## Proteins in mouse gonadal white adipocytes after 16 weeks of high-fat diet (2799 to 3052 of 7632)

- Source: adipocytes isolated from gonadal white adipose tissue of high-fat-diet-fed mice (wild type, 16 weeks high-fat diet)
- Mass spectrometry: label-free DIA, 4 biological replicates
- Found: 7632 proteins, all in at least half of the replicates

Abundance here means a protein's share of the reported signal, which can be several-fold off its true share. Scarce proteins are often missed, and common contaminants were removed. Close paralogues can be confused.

| gene | share (ppm) |
| --- | --- |
| Psen2 | 33 |
| Slc35b2 | 33 |
| Spryd7 | 33 |
| Cnn3 | 33 |
| Mrps15 | 33 |
| Ttc38 | 33 |
| Gmppa | 33 |
| Srp14 | 33 |
| Prpsap1 | 33 |
| Gak | 33 |
| Gstm5 | 33 |
| Aacs | 33 |
| Mical1 | 33 |
| Hmgb3 | 33 |
| Ahsg | 33 |
| Ccar1 | 33 |
| Actr10 | 33 |
| Cul3 | 33 |
| Golph3 | 33 |
| Zc2hc1a | 33 |
| Numa1 | 33 |
| Stx17 | 33 |
| Pycr3 | 33 |
| Gphn | 33 |
| Sgsh | 33 |
| Aplp2 | 33 |
| Dcaf8 | 33 |
| Stx6 | 33 |
| Ctsk | 33 |
| Slmap | 33 |
| Os9 | 33 |
| Supv3l1 | 33 |
| Gnb4 | 33 |
| Yipf4 | 33 |
| Sil1 | 32 |
| Dap3 | 32 |
| Gale | 32 |
| Dock10 | 32 |
| Tmem192 | 32 |
| Fyb1 | 32 |
| Smpd2 | 32 |
| Rnf114 | 32 |
| Pde3b | 32 |
| Pgs1 | 32 |
| Plxnd1 | 32 |
| Parp1 | 32 |
| Nfkbib | 32 |
| Tnfaip8 | 32 |
| Armc1 | 32 |
| Prpf40a | 32 |
| Nasp | 32 |
| Mob1a | 32 |
| Cul4a | 32 |
| Mrpl50 | 32 |
| Tsnax | 32 |
| Pigt | 32 |
| Ncdn | 32 |
| Abat | 32 |
| Chd4 | 32 |
| Rmc1 | 32 |
| Vmp1 | 32 |
| Rftn1 | 32 |
| Akr1b10 | 32 |
| Snrpc | 32 |
| Ldhb | 32 |
| Acrbp | 32 |
| Mcat | 32 |
| Ubxn4 | 32 |
| Smc1a | 32 |
| Cd200r1 | 32 |
| Nmral1 | 32 |
| Vps35l | 32 |
| Ifi35 | 32 |
| Hnrnpll | 32 |
| Sash3 | 32 |
| Fstl1 | 32 |
| Ndufa11 | 32 |
| Ppp5c | 32 |
| Scfd2 | 32 |
| Myh10 | 32 |
| Rbm12 | 32 |
| Pnpt1 | 32 |
| Vcam1 | 32 |
| Pdlim7 | 32 |
| Snta1 | 32 |
| Eif2b4 | 32 |
| Acyp1 | 32 |
| Psmb9 | 32 |
| Commd2 | 32 |
| Nolc1 | 32 |
| Dnajc5 | 32 |
| Syngr1 | 32 |
| Tbc1d9b | 32 |
| Echdc3 | 32 |
| Smarcb1 | 32 |
| Syvn1 | 32 |
| Aqr | 32 |
| Mthfd1l | 32 |
| Sf3b6 | 32 |
| Asb6 | 31 |
| Cog2 | 31 |
| Adcy5 | 31 |
| Sppl2a | 31 |
| Serpinb1a | 31 |
| Cfl2 | 31 |
| Armc10 | 31 |
| Commd10 | 31 |
| Mrtfb | 31 |
| Taok2 | 31 |
| Srrm1 | 31 |
| Slc39a11 | 31 |
| Cers5 | 31 |
| Ndufa6 | 31 |
| Rcbtb2 | 31 |
| Mapk9 | 31 |
| Slc44a2 | 31 |
| Cbr4 | 31 |
| Commd9 | 31 |
| Tbc1d10b | 31 |
| Praf2 | 31 |
| Cirbp | 31 |
| Rap2a | 31 |
| Prpf31 | 31 |
| Tbc1d17 | 31 |
| Lars2 | 31 |
| Aak1 | 31 |
| Tmem9b | 31 |
| Golga3 | 31 |
| Aldh16a1 | 31 |
| Ttll12 | 31 |
| Fhip2a | 31 |
| Commd6 | 31 |
| Nop2 | 31 |
| Ppm1b | 31 |
| Taok1 | 31 |
| Pspc1 | 31 |
| Ppp1r8 | 31 |
| Selenos | 31 |
| Tagln | 31 |
| Sting1 | 31 |
| Tars2 | 31 |
| Mlycd | 31 |
| Ccs | 31 |
| Stambp | 31 |
| Rprd1b | 31 |
| Mrpl38 | 31 |
| Mcu | 31 |
| Prpf3 | 31 |
| Tnks1bp1 | 31 |
| Tjp2 | 31 |
| Dnajc11 | 31 |
| Tvp23b | 31 |
| Atp6ap2 | 31 |
| Gosr1 | 31 |
| Smpdl3a | 31 |
| Prkra | 31 |
| Ranbp3 | 31 |
| Serhl | 31 |
| Hmga2 | 31 |
| Mfsd10 | 30 |
| Rabggta | 30 |
| Ranbp2 | 30 |
| Tubg1 | 30 |
| Ly86 | 30 |
| Cobll1 | 30 |
| Lilrb4a | 30 |
| Arhgap45 | 30 |
| Fdps | 30 |
| Setd2 | 30 |
| Baiap2 | 30 |
| Ogt | 30 |
| Cnbp | 30 |
| Slc25a31 | 30 |
| Apon | 30 |
| F2 | 30 |
| Fmnl1 | 30 |
| Pex11b | 30 |
| Acad12 | 30 |
| Mettl1 | 30 |
| Snapin | 30 |
| Ehd3 | 30 |
| Vps41 | 30 |
| Ptprj | 30 |
| Echdc2 | 30 |
| Oxsm | 30 |
| Fas | 30 |
| Nckap1l | 30 |
| Ccny | 30 |
| Trappc12 | 30 |
| Slc4a7 | 30 |
| Mrps24 | 30 |
| Cd14 | 30 |
| Myrip | 30 |
| Ccdc93 | 30 |
| Diaph2 | 30 |
| Slc41a3 | 30 |
| Myo1b | 30 |
| Senp6 | 30 |
| Lmcd1 | 30 |
| Trappc2l | 30 |
| Man1a1 | 30 |
| Lep | 30 |
| Abca1 | 30 |
| Krt19 | 30 |
| Was | 30 |
| Abcf2 | 30 |
| Tmem126a | 30 |
| Polr2a | 30 |
| Ppil1 | 30 |
| Dhrsx | 30 |
| Stam | 30 |
| Rbm14 | 30 |
| Eif1a | 30 |
| Stard5 | 30 |
| Commd7 | 30 |
| Kank3 | 30 |
| Trpv2 | 30 |
| Vps18 | 30 |
| Coq7 | 30 |
| Dclk1 | 30 |
| Acss2 | 29 |
| Map1a | 29 |
| Gpam | 29 |
| Copg2 | 29 |
| Atad1 | 29 |
| Ttc7b | 29 |
| Yme1l1 | 29 |
| Prpf6 | 29 |
| Ccdc25 | 29 |
| Dtx3l | 29 |
| Ube2j1 | 29 |
| Pdk1 | 29 |
| Arfgef2 | 29 |
| Triobp | 29 |
| Pofut2 | 29 |
| Ado | 29 |
| Pnn | 29 |
| Pck1 | 29 |
| Asrgl1 | 29 |
| Plek | 29 |
| Mia3 | 29 |
| Arl1 | 29 |
| Trappc6b | 29 |
| Tfip11 | 29 |
| Bak1 | 29 |
| Smu1 | 29 |
| Stx18 | 29 |
| Aatf | 29 |
| Dnajc1 | 29 |
| Eef1e1 | 29 |
| Vps51 | 29 |
| Taco1 | 29 |
| Dhodh | 29 |
| Septin4 | 29 |